== Sus scrofa peptidyl-prolyl cis-trans isomerase D (NP_001231315.1) ==

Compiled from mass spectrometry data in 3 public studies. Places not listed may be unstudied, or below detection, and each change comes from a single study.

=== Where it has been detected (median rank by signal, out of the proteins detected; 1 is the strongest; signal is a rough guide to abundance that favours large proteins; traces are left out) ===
- muscle satellite cells; no. 880 of 2700 (1 study)
- skeletal muscle (upper arm); no. 730 of 1600 (1 study)
- skeletal muscle (thigh); no. 980 of 1700 (1 study)
- skeletal muscle; no. 1000 of 1800 (2 studies, 720 to 1300)
- heart; no. 1200 of 1700 (1 study)